**peptidylprolyl isomerase (VIT_14s0066g01410) in Vitis vinifera**

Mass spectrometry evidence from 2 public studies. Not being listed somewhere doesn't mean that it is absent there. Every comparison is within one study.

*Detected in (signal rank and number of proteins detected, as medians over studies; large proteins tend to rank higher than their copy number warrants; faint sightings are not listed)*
leaf — #140 of 2900 (1 study)
leaf (Vitis vinifera with Grapevine red blotch virus) — #150 of 3000 (1 study)
young leaf (Vitis vinifera with Grapevine red blotch virus) — #170 of 2400 (1 study)
young leaf — #180 of 2400 (1 study)
leaf petiole — #390 of 3900 (1 study)
leaf petiole (Vitis vinifera with Grapevine red blotch virus) — #530 of 4000 (1 study)
berry mesocarp — #780 of 1400 (1 study)